Tb927.5.4500 (ras-like small GTPase, putative), Trypanosoma brucei [Tb05.5K5.150]

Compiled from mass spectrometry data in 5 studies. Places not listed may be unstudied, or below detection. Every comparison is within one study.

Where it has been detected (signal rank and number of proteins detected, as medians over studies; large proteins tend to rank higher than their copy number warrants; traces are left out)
  bloodstream form  #270 of 3900 (1 study)
  cultured cells  #370 of 3600 (3 studies, 360 to 500)

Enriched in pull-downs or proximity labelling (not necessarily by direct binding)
  PABP1-TurboID pull-down vs untagged wild-type control — streptavidin pull-downs of biotinylated proteins from Trypanosoma brucei bloodstream-form cells — quantified only in PABP1 bait (n=3)